CSDE1 Cold shock domain containing E1, Chlorocebus sabaeus

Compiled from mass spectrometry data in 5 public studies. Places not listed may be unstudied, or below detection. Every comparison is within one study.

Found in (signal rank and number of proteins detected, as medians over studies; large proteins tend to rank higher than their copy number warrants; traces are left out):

Vero E6 cells: #550 of 5100 (2 studies, 280 to 820)
COS-7 cells: #880 of 7900 (1 study)
Vero E6 cells (Chlorocebus sabaeus with Severe acute respiratory syndrome coronavirus 2): #800 of 4300 (4 studies, 270 to 1700)